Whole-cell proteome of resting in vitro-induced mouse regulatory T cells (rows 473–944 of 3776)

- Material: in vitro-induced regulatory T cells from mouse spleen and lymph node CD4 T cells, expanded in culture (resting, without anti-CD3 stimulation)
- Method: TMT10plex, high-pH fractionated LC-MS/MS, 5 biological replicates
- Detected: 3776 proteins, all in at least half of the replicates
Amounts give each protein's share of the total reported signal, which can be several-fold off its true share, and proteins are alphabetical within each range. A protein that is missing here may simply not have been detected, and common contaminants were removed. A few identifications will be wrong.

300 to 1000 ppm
- Alanine--tRNA ligase, cytoplasmic (Aars1)
- ATP-binding cassette sub-family F member 1 (Abcf1)
- Alpha-adducin (Add1)
- Gamma-adducin (Add3)
- Adenylosuccinate lyase (Adsl)
- Putative adenosylhomocysteinase 3 (Ahcyl2/Ahcyl1)
- 4-trimethylaminobutyraldehyde dehydrogenase (Aldh9a1)
- Fructose-bisphosphate aldolase C (Aldoc)
- Acidic leucine-rich nuclear phosphoprotein 32 family member A (Anp32a)
- Annexin A4 (Anxa4)
- Annexin A7 (Anxa7)
- Coatomer subunit delta (Arcn1)
- Rho GTPase activating protein 9 (Arhgap9)
- AT-rich interactive domain-containing protein 1A (Arid1a)
- Actin-related protein 2/3 complex subunit 2 (Arpc2)
- Actin-related protein 2/3 complex subunit 4 (Arpc4)
- Ubiquitin-like-conjugating enzyme ATG3 (Atg3)
- Sodium/potassium-transporting ATPase subunit beta-1 (Atp1b1)
- Sarcoplasmic/endoplasmic reticulum calcium ATPase 2 (Atp2a2)
- Large proline-rich protein BAG6 (Bag6)
- Bcl-2-associated transcription factor 1 (Bclaf1)
- BCL-6 corepressor (Bcor)
- Biorientation of chromosomes in cell division protein 1-like 1 (Bod1l)
- Capping protein, Arp2/3 and myosin-I linker protein 2 (Carmil2)
- E3 ubiquitin-protein ligase CBL (Cbl)
- Copper chaperone for superoxide dismutase (Ccs)
- T-cell surface antigen CD2 (Cd2)
- T-cell differentiation antigen CD6 (Cd6)
- Cyclin-dependent kinase 11B (Cdk11b)
- Protein CDV3 (Cdv3)
- CUGBP Elav-like family member 2 (Celf2)
- Chromodomain-helicase-DNA-binding protein 4 (Chd4)
- Charged multivesicular body protein 1a (Chmp1a)
- Cold-inducible RNA-binding protein (Cirbp)
- Chloride intracellular channel protein 1 (Clic1)
- Coatomer subunit beta' (Copb2)
- Oxygen-dependent coproporphyrinogen-III oxidase, mitochondrial (Cpox)
- Cleavage and polyadenylation specificity factor subunit 6 (Cpsf6)
- Cleavage and polyadenylation specificity factor subunit 7 (Cpsf7)
- Cysteine-rich protein 1 (Crip1)
- Cytokine receptor-like factor 3 (Crlf3)
- Cold shock domain-containing protein E1 (Csde1)
- Casein kinase II subunit beta (Csnk2b)
- CYFIP-related Rac1 interactor B (Cyrib)
- Dynactin subunit 1 (Dctn1)
- DNA damage-binding protein 1 (Ddb1)
- Dolichyl-diphosphooligosaccharide--protein glycosyltransferase 48 kDa subunit (Ddost)
- H/ACA ribonucleoprotein complex subunit DKC1 (Dkc1)
- Dihydrolipoyllysine-residue acetyltransferase component of pyruvate dehydrogenase complex, mitochondrial (Dlat)
- DnaJ homolog subfamily B member 1 (Dnajb1)
- DnaJ homolog subfamily C member 8 (Dnajc8)
- Dynamin-1-like protein (Dnm1l)
- Dedicator of cytokinesis protein 2 (Dock2)
- Dedicator of cytokinesis protein 8 (Dock8)
- Dipeptidyl peptidase 3 (Dpp3)
- EF-hand domain-containing protein D2 (Efhd2)
- 116 kDa U5 small nuclear ribonucleoprotein component (Eftud2)
- Eukaryotic translation initiation factor 2 subunit 1 (Eif2s1)
- Eukaryotic translation initiation factor 3 subunit B (Eif3b)
- Eukaryotic translation initiation factor 3 subunit D (Eif3d)
- Eukaryotic translation initiation factor 3 subunit G (Eif3g)
- Eukaryotic translation initiation factor 4 gamma 2 (Eif4g2)
- Protein enabled homolog (Enah)
- Band 4.1-like protein 2 (Epb41l2)
- ERO1-like protein alpha (Ero1a)
- Electron transfer flavoprotein subunit beta (Etfb)
- Exosome complex component MTR3 (Exosc6)
- Fatty acid-binding protein 5 (Fabp5)
- FAS-associated factor 2 (Faf2)
- Fermitin family homolog 3 (Fermt3)
- Peptidyl-prolyl cis-trans isomerase FKBP4 (Fkbp4)
- Peptidyl-prolyl cis-trans isomerase FKBP5 (Fkbp5)
- Forkhead box protein P3 (Foxp3)
- RNA-binding protein FUS (Fus)
- FYN-binding protein 1 (Fyb1)
- Ras GTPase-activating protein-binding protein 2 (G3bp2)
- Neutral alpha-glucosidase AB (Ganab)
- Transcriptional repressor p66-beta (Gatad2b)
- Glutamine amidotransferase-like class 1 domain-containing protein 3, mitochondrial (Gatd3)
- Stalled ribosome sensor GCN1 (Gcn1)
- GRB10-interacting GYF protein 2 (Gigyf2)
- GTPase IMAP family member 4 (Gimap4)
- ARF GTPase-activating protein GIT2 (Git2)
- GEM-interacting protein (Gmip)
- Guanine nucleotide-binding protein G(I)/G(S)/G(T) subunit beta-2 (Gnb2)
- Nucleolar GTP-binding protein 2 (Gnl2)
- Aspartate aminotransferase, cytoplasmic (Got1)
- Glyoxylate reductase/hydroxypyruvate reductase (Grhpr)
- Beta-adrenergic receptor kinase 1 (Grk2)
- GTP-binding protein 1 (Gtpbp1)
- Histone H1.0 (H1-0)
- H1 histone family, member X (H1f10)
- Host cell factor 1 (Hcfc1)
- Hepatoma-derived growth factor-related protein 2 (Hdgfl2)
- Vigilin (Hdlbp)
- E3 ubiquitin-protein ligase HECTD1 (Hectd1)
- Beta-hexosaminidase subunit beta (Hexb)
- Hexokinase-1 (Hk1)
- High mobility group protein HMG-I/HMG-Y (Hmga1)
- Non-histone chromosomal protein HMG-17 (Hmgn2)
- E3 ubiquitin-protein ligase HUWE1 (Huwe1)
- Isocitrate dehydrogenase [NAD] subunit alpha, mitochondrial (Idh3a)
- Scaffold protein ILK (Ilk)
- MICOS complex subunit Mic60 (Immt)
- Inner centromere protein (Incenp)
- Importin-5 (Ipo5)
- Integrin alpha-6 (Itga6)
- Integrin beta-7 (Itgb7)
- Kinesin-1 heavy chain (Kif5b)
- Kinesin-like protein KIFC1 (Kifc1)
- Proto-oncogene tyrosine-protein kinase LCK (Lck)
- LIM domain-containing protein 2 (Limd2)
- Leucine-rich repeat flightless-interacting protein 1 (Lrrfip1)
- Putative RNA-binding protein Luc7-like 2 (Luc7l2)
- Microtubule-actin cross-linking factor 1, isoforms 1/2/3/4 (Macf1)
- non-specific serine/threonine protein kinase (Map4k4)
- Microtubule-associated protein RP/EB family member 1 (Mapre1)
- DNA mismatch repair protein Msh6 (Msh6)
- Monofunctional C1-tetrahydrofolate synthase, mitochondrial (Mthfd1l)
- Exosome RNA helicase MTR4 (Mtrex)
- MYG1 exonuclease (Myg1)
- Myosin-14 (Myh14)
- Unconventional myosin-If (Myo1f)
- N-acetylneuraminate-9-phosphate synthase (Nans)
- Condensin complex subunit 1 (Ncapd2)
- Nuclear cap-binding protein subunit 2 (Ncbp2)
- Nuclear cap-binding protein subunit 3 (Ncbp3)
- Nuclear receptor corepressor 1 (Ncor1)
- NADH-ubiquinone oxidoreductase 75 kDa subunit, mitochondrial (Ndufs1)
- Na(+)/H(+) exchange regulatory cofactor NHE-RF1 (Nherf1)
- 28S rRNA (cytosine-C(5))-methyltransferase (Nop2)
- Nuclear migration protein nudC (Nudc)
- Nuclear pore complex protein Nup98-Nup96 (Nup98)
- Nuclear RNA export factor 1 (Nxf1)
- Phosphofurin acidic cluster sorting protein 1 (Pacs1)
- Serine/threonine-protein kinase PAK 2 (Pak2)
- Protein mono-ADP-ribosyltransferase PARP3 (Parp3)
- Phosphoenolpyruvate carboxykinase [GTP], mitochondrial (Pck2)
- Programmed cell death 6-interacting protein (Pdcd6ip)
- Phosphatidylethanolamine-binding protein 1 (Pebp1)
- Profilin-1 (Pfn1)
- Profilin-2 (Pfn2)
- Phosphatidylinositol 3-kinase regulatory subunit alpha (Pik3r1)
- 1-phosphatidylinositol 4,5-bisphosphate phosphodiesterase gamma-1 (Plcg1)
- DNA polymerase delta catalytic subunit (Pold1)
- Polymerase delta-interacting protein 3 (Poldip3)
- Peptidyl-prolyl cis-trans isomerase G (Ppig)
- Peroxiredoxin-2 (Prdx2)
- cAMP-dependent protein kinase type I-alpha regulatory subunit (Prkar1a)
- Protein kinase C alpha type (Prkca)
- Pre-mRNA-processing factor 19 (Prpf19)
- Pre-mRNA-processing factor 40 homolog A (Prpf40a)
- Pre-mRNA-processing factor 6 (Prpf6)
- Protein PRRC2A (Prrc2a)
- PC4 and SFRS1-interacting protein (Psip1)
- Proteasome subunit alpha type-7 (Psma7)
- Proteasome subunit beta type-4 (Psmb4)
- Proteasome subunit beta type-8 (Psmb8)
- 26S proteasome regulatory subunit 6B (Psmc4)
- 26S proteasome regulatory subunit 10B (Psmc6)
- 26S proteasome non-ATPase regulatory subunit 1 (Psmd1)
- 26S proteasome non-ATPase regulatory subunit 4 (Psmd4)
- Paraspeckle component 1 (Pspc1)
- Polypyrimidine tract-binding protein 1 (Ptbp1)
- Paxillin (Pxn)
- Ras-related protein Rab-11A (Rab11a/Rab11b)
- mRNA export factor (Rae1)
- E3 SUMO-protein ligase RanBP2 (Ranbp2)
- RNA-binding protein 10 (Rbm10)
- RNA-binding protein 12 (Rbm12)
- RNA-binding protein 25 (Rbm25)
- RNA-binding protein 8A (Rbm8a)
- RNA-binding motif protein, X chromosome (Rbmx)
- Ribonuclease inhibitor (Rnh1)
- Large ribosomal subunit protein uL15 (Rpl27a)
- Large ribosomal subunit protein eL37 (Rpl37)
- Large ribosomal subunit protein uL6 (Rpl9)
- Large ribosomal subunit protein uL10 (Rplp0)
- Small ribosomal subunit protein eS12 (Rps12)
- Small ribosomal subunit protein uS8 (Rps15a)
- Small ribosomal subunit protein uS10 (Rps20)
- Ribosomal L1 domain-containing protein 1 (Rsl1d1)
- RNA-splicing ligase RtcB homolog (Rtcb)
- RuvB-like 1 (Ruvbl1)
- SUMO-activating enzyme subunit 1 (Sae1)
- SAP domain-containing ribonucleoprotein (Sarnp)
- Serine--tRNA ligase, cytoplasmic (Sars1)
- Spliceosome associated factor 3, U4/U6 recycling protein (Sart3)
- SR-related CTD-associated factor 11 (Scaf11)
- Splicing factor 3B subunit 3 (Sf3b3)
- SH3 domain-binding protein 1 (Sh3bp1)
- Mitochondrial 2-oxoglutarate/malate carrier protein (Slc25a11)
- Solute carrier family 25 member 3 (Slc25a3)
- SWI/SNF-related matrix-associated actin-dependent regulator of chromatin subfamily A member 4 (Smarca4)
- Structural maintenance of chromosomes protein 4 (Smc4)
- U5 small nuclear ribonucleoprotein 40 kDa protein (Snrnp40)
- U1 small nuclear ribonucleoprotein A (Snrpa)
- Small nuclear ribonucleoprotein-associated protein B (Snrpb/Snrpn)
- Small nuclear ribonucleoprotein Sm D1 (Snrpd1)
- Superoxide dismutase [Cu-Zn] (Sod1)
- Nuclear autoantigen Sp-100 (Sp100)
- Sp110 nuclear body protein (Sp110)
- Leukosialin (Spn)
- Serine/arginine repetitive matrix protein 1 (Srrm1)
- FACT complex subunit SSRP1 (Ssrp1)
- Succinate--CoA ligase [ADP/GDP-forming] subunit alpha, mitochondrial (Suclg1)
- Tapasin (Tapbp)
- Tubulin-specific chaperone A (Tbca)
- Transcription elongation factor A protein 1 (Tcea1)
- Thy-1 membrane glycoprotein (Thy1)
- DNA topoisomerase 2-beta (Top2b)
- E3 ubiquitin-protein ligase TRIP12 (Trip12)
- Splicing factor U2AF 35 kDa subunit (U2af1)
- SUMO-activating enzyme subunit 2 (Uba2)
- Ubiquitin-associated protein 2-like (Ubap2l)
- E3 ubiquitin-protein ligase UHRF1 (Uhrf1)
- Cytochrome b-c1 complex subunit 2, mitochondrial (Uqcrc2)
- Non-selective voltage-gated ion channel VDAC1 (Vdac1)
- Non-selective voltage-gated ion channel VDAC2 (Vdac2)
- WW domain-binding protein 11 (Wbp11)
- 14-3-3 protein eta (Ywhah)
- Zinc finger CCCH domain-containing protein 11A (Zc3h11a)
- Zinc finger CCCH-type antiviral protein 1 (Zc3hav1)

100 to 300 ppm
- ATP-binding cassette sub-family E member 1 (Abce1)
- Abl interactor 1 (Abi1)
- Medium-chain specific acyl-CoA dehydrogenase, mitochondrial (Acadm)
- Cytosolic acyl coenzyme A thioester hydrolase (Acot7)
- Actin, cytoplasmic 2 (Actg1)
- Alcohol dehydrogenase class-3 (Adh5)
- Activity-dependent neuroprotector homeobox protein (Adnp)
- Apoptosis-inducing factor 1, mitochondrial (Aifm1)
- Aminoacyl tRNA synthase complex-interacting multifunctional protein 1 (Aimp1)
- Adenylate kinase 2, mitochondrial (Ak2)
- A-kinase anchor protein 8 (Akap8)
- Aldo-keto reductase family 1 member B1 (Akr1b1)
- AP-2 complex subunit alpha-1 (Ap2a1)
- Acylamino-acid-releasing enzyme (Apeh)
- Apoptosis inhibitor 5 (Api5)
- Arginine and glutamate-rich protein 1 (Arglu1)
- Rho GTPase-activating protein 25 (Arhgap25)
- Rho GTPase activating protein 4 (Arhgap4)
- AT-rich interactive domain-containing protein 1B (Arid1b)
- Actin-related protein 2/3 complex subunit 5 (Arpc5)
- ATP synthase F(0) complex subunit C3, mitochondrial (Atp5mc3/Atp5mc2/Atp5mc1)
- ATP synthase F(0) complex subunit f, mitochondrial (Atp5mf)
- ATP synthase peripheral stalk subunit d, mitochondrial (Atp5pd)
- ATP synthase peripheral stalk subunit OSCP, mitochondrial (Atp5po)
- V-type proton ATPase subunit B, brain isoform (Atp6v1b2)
- BMS1 homolog, ribosome assembly protein (Yeast) (Bms1)
- Transcription factor BTF3 (Btf3)
- Mitotic checkpoint protein BUB3 (Bub3)
- eIF5-mimic protein 2 (Bzw1)
- Calcium/calmodulin-dependent protein kinase type II subunit delta (Camk2d)
- Cullin-associated NEDD8-dissociated protein 1 (Cand1)
- Calpain-2 catalytic subunit (Capn2)
- Caprin-1 (Caprin1)
- Caspase-3 (Casp3)
- Cell cycle and apoptosis regulator protein 2 (Ccar2)
- Coiled-coil domain-containing protein 9 (Ccdc9)
- T-cell surface glycoprotein CD3 zeta chain (Cd247)
- ADP-ribosyl cyclase/cyclic ADP-ribose hydrolase 1 (Cd38)
- T-cell surface glycoprotein CD4 (Cd4)
- Parafibromin (Cdc73)
- MICOS complex subunit Mic19 (Chchd3)
- Calcium homeostasis endoplasmic reticulum protein (Cherp)
- Charged multivesicular body protein 4b (Chmp4b)
- Clathrin light chain A (Clta)
- 2',3'-cyclic-nucleotide 3'-phosphodiesterase (Cnp)
- Cytochrome c oxidase subunit 6B1 (Cox6b1)
- Citrate synthase, mitochondrial (Cs)
- Exportin-2 (Cse1l)
- Tyrosine-protein kinase CSK (Csk)
- C-terminal-binding protein 1 (Ctbp1/Ctbp2)
- CTD small phosphatase-like protein 2 (Ctdspl2)
- Cathepsin Z (Ctsz)
- Spliceosome-associated protein CWC15 homolog (Cwc15)
- CXXC-type zinc finger protein 1 (Cxxc1)
- Cytohesin-1 (Cyth1)
- m7GpppX diphosphatase (Dcps)
- ATP-dependent RNA helicase DDX1 (Ddx1)
- ATP-dependent RNA helicase DDX3Y (Ddx3y)
- Death-inducer obliterator 1 (Dido1)
- Exosome complex exonuclease RRP44 (Dis3)
- DnaJ homolog subfamily C member 2 (Dnajc2)
- DnaJ homolog subfamily C member 9 (Dnajc9)
- Zinc finger protein ubi-d4 (Dpf2)
- Deoxyuridine 5'-triphosphate nucleotidohydrolase (Dut)
- Probable rRNA-processing protein EBP2 (Ebna1bp2)
- Endothelial differentiation-related factor 1 (Edf1)
- Eukaryotic translation initiation factor 2 subunit 2 (Eif2s2)
- Eukaryotic translation initiation factor 2 subunit 3, X-linked (Eif2s3x)
- Eukaryotic translation initiation factor 3 subunit H (Eif3h)
- Eukaryotic initiation factor 4A-III (Eif4a3)
- Eukaryotic translation initiation factor 5A-1 (Eif5a/Eif5a2)
- Elongin-A (Eloa)
- Enhancer of rudimentary homolog (Erh)
- S-formylglutathione hydrolase (Esd)
- RNA-binding protein EWS (Ewsr1)
- Exosome complex component RRP40 (Exosc3)
- Constitutive coactivator of PPAR-gamma-like protein 1 (FAM120A)
- Protein FAM98B (Fam98b)
- Flap endonuclease 1 (Fen1)
- Peptidyl-prolyl cis-trans isomerase FKBP1A (Fkbp1a)
- Peptidyl-prolyl cis-trans isomerase FKBP3 (Fkbp3)
- Protein flightless-1 homolog (Flii)
- RNA-binding protein FXR2 (Fxr2)
- Glucose-6-phosphate 1-dehydrogenase X (G6pdx)
- Cyclin-G-associated kinase (Gak)
- Glycine--tRNA ligase (Gars1)
- Transcriptional repressor p66 alpha (Gatad2a)
- Golgi-associated plant pathogenesis-related protein 1 (Glipr2)
- Cytokine-like nuclear factor N-PAC (Glyr1)
- Glycerol-3-phosphate dehydrogenase, mitochondrial (Gpd2)
- GRB2-related adaptor protein 2 (Grap2)
- Growth factor receptor-bound protein 2 (Grb2)
- General transcription factor IIF subunit 1 (Gtf2f1)
- Granzyme A (Gzma)
- Histone H2A.V (H2az2/H2az1)
- Histone H2B type 1-M (H2bc14)
- Trifunctional enzyme subunit alpha, mitochondrial (Hadha)
- Histidine--tRNA ligase, cytoplasmic (Hars1)
- High mobility group protein B3 (Hmgb3)
- Heat shock 70 kDa protein 4L (Hspa4l)
- Hypoxia up-regulated protein 1 (Hyou1)
- Inhibitor of nuclear factor kappa-B kinase subunit beta (Ikbkb)
- DNA-binding protein Ikaros (Ikzf1)
- Integrin-linked kinase-associated serine/threonine phosphatase 2C (Ilkap)
- Inositol monophosphatase 1 (Impa1)
- Inositol-3-phosphate synthase 1 (Isyna1)
- Integrin beta-1 (Itgb1)
- Kinesin-like protein KIF11 (Kif11)
- Kinesin-like protein KIF2A (Kif2a)
- Histone-lysine N-methyltransferase 2B (Kmt2b)
- Cytosol aminopeptidase (Lap3)
- Lymphocyte cytosolic protein 2 (Lcp2)
- Inner nuclear membrane protein Man1 (Lemd3)
- DISP complex protein LRCH3 (Lrch3)
- Leucine-rich repeat and calponin homology domain-containing protein 4 (Lrch4)
- Leucine-rich PPR motif-containing protein, mitochondrial (Lrpprc)
- Leucine-rich repeat-containing protein 47 (Lrrc47)
- Leucine-rich repeat-containing protein 59 (Lrrc59)
- Protein LSM14 homolog A (Lsm14a)
- Mitotic spindle assembly checkpoint protein MAD1 (Mad1l1)
- MAP7 domain-containing protein 1 (Map7d1)
- Mitogen-activated protein kinase 14 (Mapk14)
- S-adenosylmethionine synthase isoform type-2 (Mat2a)
- Methyl-CpG-binding domain protein 2 (Mbd2)
- Microfibrillar-associated protein 1B (Mfap1b/Mfap1a)
- [F-actin]-monooxygenase MICAL1 (Mical1)
- Methylthioribose-1-phosphate isomerase (Mri1)
- Myeloid-associated differentiation marker (Myadm)
- Myelin expression factor 2 (Myef2)
- Unconventional myosin-XVIIIa (Myo18a)
- Unconventional myosin-Ic (Myo1c)
- Myoferlin (Myof)
- Nicotinamide phosphoribosyltransferase (Nampt)
- Nucleosome assembly protein 1-like 4 (Nap1l4)
- Nuclear autoantigenic sperm protein (Nasp)
- Neuron navigator 1 (Nav1)
- Nuclear receptor coactivator 3 (Ncoa3)
- NADH dehydrogenase [ubiquinone] 1 alpha subcomplex subunit 9, mitochondrial (Ndufa9)
- NADH dehydrogenase [ubiquinone] iron-sulfur protein 2, mitochondrial (Ndufs2)
- Nuclear factor of activated T-cells, cytoplasmic 2 (Nfatc2)
- Nuclear factor NF-kappa-B p100 subunit (Nfkb2)
- RNA cytosine C(5)-methyltransferase NSUN2 (Nsun2)
- 5'-nucleotidase (Nt5e)
- Nuclear pore complex protein Nup107 (Nup107)
- Nucleoporin 205 (Nup205)
- Nuclear pore complex protein Nup214 (Nup214)
- Nuclear pore complex protein Nup88 (Nup88)
- Nuclear pore complex protein Nup93 (Nup93)
- 2-oxoglutarate dehydrogenase complex component E1 (Ogdh)
- Succinyl-CoA:3-ketoacid coenzyme A transferase 1, mitochondrial (Oxct1)
- Polyadenylate-binding protein 2 (Pabpn1)
- Protein polybromo-1 (Pbrm1)
- PEST proteolytic signal-containing nuclear protein (Pcnp)
- PDZ and LIM domain protein 4 (Pdlim4)
- 6-phosphogluconate dehydrogenase, decarboxylating (Pgd)
- PHD finger protein 3 (Phf3)
- PHD finger-like domain-containing protein 5A (Phf5a)
- Phosphatidylinositol transfer protein alpha isoform (Pitpna)
- Serine/threonine-protein kinase N1 (Pkn1)
- Pleckstrin homology domain-containing family A member 2 (Plekha2)
- Purine nucleoside phosphorylase (Pnp)
- Polyribonucleotide nucleotidyltransferase 1, mitochondrial (Pnpt1)
- Suppressor of SWI4 1 homolog (Ppan)
- Ppfia1 protein (Ppfia1)
- Peptidyl-prolyl cis-trans isomerase B (Ppib)
- Protein phosphatase 1G (Ppm1g)
- Serine/threonine-protein phosphatase 5 (Ppp5c)
- Peroxiredoxin-4 (Prdx4)
- Serine/threonine-protein kinase D2 (Prkd2)
- U4/U6 small nuclear ribonucleoprotein Prp31 (Prpf31)
- U4/U6 small nuclear ribonucleoprotein Prp4 (Prpf4)
- Ribose-phosphate pyrophosphokinase 1 (Prps1)
- Protein PRRC2B (Prrc2b)
- Presenilin-1 (Psen1)
- Proteasome subunit alpha type-2 (Psma2)
- 26S proteasome non-ATPase regulatory subunit 2 (Psmd2)
- Proteasome assembly chaperone 1 (Psmg1)
- Proline-serine-threonine phosphatase-interacting protein 1 (Pstpip1)
- Polypyrimidine tract-binding protein 3 (Ptbp3)
- Prostaglandin E synthase 3 (Ptges3)
- Ras-related protein Rab-35 (Rab35)
- Ras-related protein Rab-7a (Rab7a)
- DNA repair protein RAD50 (Rad50)
- Retinoic acid-induced protein 1 (Rai1)
- Ran GTPase-activating protein 1 (Rangap1)
- RNA-binding protein 5 (Rbm5)
- Rho-related GTP-binding protein RhoH (Rhoh)
- Ribosomal oxygenase 2 (Riox2)
- E3 ubiquitin-protein ligase BRE1B (Rnf40)
- Aminopeptidase B (Rnpep)
- Rho-associated protein kinase 1 (Rock1)
- Large ribosomal subunit protein eL32 (Rpl32/Rpl32-ps)
- Large ribosomal subunit protein eL36 (Rpl36)
- Small ribosomal subunit protein eS24 (Rps24)
- Small ribosomal subunit protein eS27-like (Rps27l/Rps27)
- Small ribosomal subunit protein uS14 (Rps29)
- Phosphatidylinositol-3-phosphatase SAC1 (Sacm1l)
- Scaffold attachment factor B2 (Safb2)
- Store-operated calcium entry-associated regulatory factor (Saraf)
- Protein strawberry notch homolog 1 (Sbno1)
- SR-related and CTD-associated factor 4 (Scaf4)
- Scinderin (Scin)
- Protein transport protein Sec31A (Sec31a)
- Histone-lysine N-methyltransferase SETD1A (Setd1a)
- Splicing factor 1 (Sf1)
- Splicing factor 3A subunit 2 (Sf3a2)
- SH3 domain-containing kinase-binding protein 1 (Sh3kbp1)
- Amino acid transporter heavy chain SLC3A2 (Slc3a2)
- Choline transporter-like protein 2 (Slc44a2)
- SWI/SNF-related matrix-associated actin-dependent regulator of chromatin subfamily B member 1 (Smarcb1)
- SWI/SNF complex subunit SMARCC1 (Smarcc1)
- SWI/SNF-related matrix-associated actin-dependent regulator of chromatin subfamily E member 1 (Smarce1)
- Synaptosomal-associated protein 23 (Snap23)
- U2 small nuclear ribonucleoprotein B'' (Snrpb2)
- Sorting nexin-2 (Snx2)
- Signal recognition particle subunit SRP68 (Srp68)
- Signal transducer and activator of transcription 3 (Stat3)
- Serine/threonine-protein kinase 4 (Stk4)
- Syntaxin-binding protein 6 (Stxbp6)
- Transcription elongation factor SPT4-A (Supt4h1a/Supt4h1b)
- Symplekin (Sympk)
- TATA-box binding protein associated factor 4 (Taf4)
- TFG protein (Tfg)
- Transferrin receptor protein 1 (Tfrc)
- T-cell-specific guanine nucleotide triphosphate-binding protein 1 (Tgtp1/Tgtp2)
- THUMP domain-containing protein 1 (Thumpd1)
- Mitochondrial import inner membrane translocase subunit TIM50 (Timm50)
- Thymosin beta-10 (Tmsb10)
- Transportin-1 (Tnpo1)
- Mitochondrial import receptor subunit TOM34 (Tomm34)
- DNA topoisomerase 1 (Top1)
- Heat shock protein 75 kDa, mitochondrial (Trap1)
- Twinfilin-2 (Twf2)
- Thioredoxin-like protein 1 (Txnl1)
- Ubiquitin carboxyl-terminal hydrolase 19 (Usp19)
- Ubiquitin carboxyl-terminal hydrolase 47 (Usp47)
- U3 small nucleolar RNA-associated protein 18 homolog (Utp18)
- Vacuolar protein sorting-associated protein 35 (Vps35)
- Serine/threonine-protein kinase VRK1 (Vrk1)
- Tryptophan--tRNA ligase, cytoplasmic (Wars1)
- Pre-mRNA-splicing factor SYF1 (Xab2)
- 5'-3' exoribonuclease 2 (Xrn2)
- YTH domain-containing protein 1 (Ythdc1)
- 14-3-3 protein gamma (Ywhag)
- 14-3-3 protein theta (Ywhaq)
- Zinc finger protein 219 (Znf219)
- DBIRD complex subunit ZNF326 (Znf326)
- Zinc finger Ran-binding domain-containing protein 2 (Zranb2)
- Zyxin (Zyx)